## Traf1 (TNF receptor-associated factor 1), Mus musculus

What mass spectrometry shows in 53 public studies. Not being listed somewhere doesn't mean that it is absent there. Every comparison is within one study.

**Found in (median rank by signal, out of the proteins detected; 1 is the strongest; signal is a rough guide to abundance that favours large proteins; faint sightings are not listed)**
activated B cells  rank 2500 of 7800 (2 studies, 940 to 4100)
bone marrow-derived dendritic cells  rank 1800 of 3200 (1 study)
CD8+ T cells  rank 2800 of 6700 (10 studies, middle half 1700 to 3300)
spinal cord macrophages  rank 3400 of 8400 (1 study)
T-cell blasts  rank 2400 of 4100 (1 study)
natural killer cells  rank 2600 of 4600 (1 study)
T cells  rank 3000 of 5700 (2 studies, 2000 to 4000)
Th2 cells  rank 3500 of 7100 (1 study)
γδT17 cells  rank 3300 of 6100 (1 study)
cytotoxic T cells  rank 3800 of 6700 (4 studies, 2800 to 4300)
CD4+ T cells  rank 3900 of 7100 (6 studies, 3100 to 4800)
immortalized macrophages  rank 3300 of 4900 (1 study)
B cells  rank 4200 of 7200 (2 studies, 3600 to 4800)
Th17 cells  rank 3900 of 6000 (1 study)
ML-1 cells  rank 4300 of 7000 (1 study)
lung  rank 5100 of 9700 (1 study)
spleen  rank 4900 of 8200 (2 studies, 4500 to 5200)
embryonic fibroblasts  rank 5300 of 7700 (1 study)

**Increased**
LPS + IL-4 stimulation vs naive [primary B cells from mouse lymph nodes, activated in culture]: 81× (n=3)
activated vs naive [primary B cells from mouse lymph nodes]: 3.5× (n=3)
LPS and IL-4 (24 h) vs naive [CD19+ B cells sorted from lymph nodes of adult C57BL/6 mice]: 6.8× (n=3)
TLR9 ligand added vs none, in wild-type B cells stimulated with anti-IgM and anti-CD40 [splenic CD23+ B cells from mice, purified and stimulated in vitro]: 1.4× (n=4)
TLR9 ligand added vs none, in Rock1 knockout B cells stimulated with anti-IgM and anti-CD40 [splenic CD23+ B cells from mice, purified and stimulated in vitro]: 1.4× (n=4)
anti-CD40 (40 h) vs naive [B cells purified from lymph nodes of adult C57BL/6 mice]: 5× (n=3)
anti-CD40 + IL-4 (40 h) vs naive [B cells purified from lymph nodes of adult C57BL/6 mice]: 9.5× (n=3)
anti-IgM (40 h) vs naive [B cells purified from lymph nodes of adult C57BL/6 mice]: 4.4× (n=3)
anti-IgM + anti-CD40 (40 h) vs naive [B cells purified from lymph nodes of adult C57BL/6 mice]: 10× (n=3); this study has 2 more such comparisons
Compound 27 Elovl1 inhibitor (5 days) vs vehicle [cytoplasmic fraction of bone marrow cells from INR leukemic mice co-cultured with bone marrow endothelial cells]: 4.4× (n=3)
Compound 27 Elovl1 inhibitor (7 days) vs vehicle [membrane fraction of bone marrow cells from INR leukemic mice co-cultured with bone marrow endothelial cells]: 2× (n=3)
LPS (10 ng/ml, 24 h) vs untreated [bone marrow-derived macrophages differentiated in vitro with M-CSF from C57BL/6J mice]: 6.6× (n=4)
CD3/CD28 stimulation for 48 h vs not stimulated, Foxk1 knockout [CD8+ T cells from wild-type mice]: 1.5× (n=4)
4.5 h anti-CD3 restimulation vs IL-2 only, wild type [in vitro activated cytotoxic T lymphocytes from mouse, maintained in IL-2]: 2× (n=4)
4.5 h anti-CD3 restimulation vs IL-2 only, Usp30 knockout [in vitro activated cytotoxic T lymphocytes from mouse, maintained in IL-2]: 1.6× (n=4)
anti-CD3 restimulation (4.5 h) vs IL-2 maintained unstimulated, both untreated [mouse cytotoxic T lymphocytes (CD8+ effector T cells) expanded in culture]: 2.1× (n=4)
LPS (24 h) vs untreated, in wild type cells [immortalized adult-derived mouse microglial (IMG) cells]: 30× (n=3)
LPS (6 h) vs untreated [immortalised bone marrow-derived macrophages (iBMDM) from mice, control sgRNA]: 3.7× (n=4)
LPS (12 h) vs untreated [immortalised bone marrow-derived macrophages (iBMDM) from mice, control sgRNA]: 2.9× (n=4)
CpG vs mock [MutuDC dendritic cell line from mouse]: quantified only in CpG (n=3)
RANKL vs no RANKL, both with M-CSF and arginine [preosteoclasts derived from mouse bone marrow cells cultured with M-CSF]: quantified only in RANKL + Arg (n=4)
IFN-γ and LPS (24 h) vs untreated [mouse RAW264.7 macrophage cell line]: 2× (n=3, technical repeats)
LPS vs untreated, in ROSA control knockout cells [RAW264.7-Dox-Cas9 mouse macrophage cells with Cas9 induced by doxycycline]: 5.9× (n=3)
4 weeks vs 1 week of age [spleen of C57BL/6J mice]: quantified only in 4 weeks (n=10)
pathogenic Th2 (TSLP + anti-GITR) vs classical Th2 polarisation, in HDAC1 knockout cells [in vitro polarised CD4+ T cells from spleen and lymph nodes of mice]: 1.8× (n=4)
IL-1β and IL-23 (psoriatic) vs IL-7 alone (homeostatic) [in vitro-expanded IL-17-producing γδ T cells from mouse lymph nodes]: 2.3× (n=12)

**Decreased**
LPS plus dexamethasone vs LPS alone (24 h) [bone marrow-derived macrophages differentiated in vitro with M-CSF from C57BL/6J mice]: 1.8× (n=4)
PD184352 (2 uM) vs no inhibitor, both GP33-stimulated for 24 h [CD8 T cells sorted from lymph nodes of P14 TCR-transgenic mice after in vitro peptide stimulation]: 3.4× (n=3)
cycloheximide vs none, during 4.5 h anti-CD3 restimulation, wild type [in vitro activated cytotoxic T lymphocytes from mouse, maintained in IL-2]: 2.8× (n=4)
cycloheximide vs none, during 4.5 h anti-CD3 restimulation, Usp30 knockout [in vitro activated cytotoxic T lymphocytes from mouse, maintained in IL-2]: 2.2× (n=4)
Kdm5b knockout pool vs wild type, both with LPS for 24 h [immortalized adult-derived mouse microglial (IMG) cells]: 1.8× (n=3)
LPS (24 h) vs untreated, in MARCKS knockout cells [immortalized mouse macrophages with CRISPR MARCKS knockout]: 1.7× (n=3)
cold (5 °C) vs thermoneutral (30 °C), 3 weeks [subcutaneous white adipose tissue of male C57BL/6J mice]: 3.3× (n=5)

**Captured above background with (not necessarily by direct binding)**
hCD40-OST pull-down vs wild-type untagged control, both stimulated with anti-CD40 antibody for 30 s [Strep-Tactin pull-downs from LPS-expanded primary splenic B cells of mice]: 130× (n=3)
hCD40-OST pull-down vs wild-type untagged control, both stimulated with anti-CD40 antibody for 120 s [Strep-Tactin pull-downs from LPS-expanded primary splenic B cells of mice]: 39× (n=3)

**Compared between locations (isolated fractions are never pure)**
pDC vs cDC2 [Mus musculus]: 4.9× lower (n=4)
TIS vs parental cell lysate [Mus musculus T-cell blasts]: 4.7× higher (n=3)
exosomes vs parental cell lysate [Mus musculus T-cell blasts]: 9.3× higher (n=3)
TIS vs parental cell lysate [Mus musculus T-cell blasts]: 4× higher (n=3)

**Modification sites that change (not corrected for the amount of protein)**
S60 phosphorylation (P39428): ruxolitinib and EPO vs EPO alone, wild-type JAK2 [mouse Ba/F3 pro-B cells expressing JAK2]: 11× lower (n=4)
S63 phosphorylation (P39428): EPO vs untreated, wild-type JAK2 [mouse Ba/F3 pro-B cells expressing JAK2]: 2.6× higher (n=4)
S63 phosphorylation (P39428): ruxolitinib and EPO vs EPO alone, wild-type JAK2 [mouse Ba/F3 pro-B cells expressing JAK2]: 2.3× lower (n=4)
S63 phosphorylation (P39428): HBSS starvation (1 h) vs fed DMEM, in ULK1-re-expressing cells [ULK1/ULK2 double knockout mouse embryonic fibroblasts]: 1.8× higher (n=5)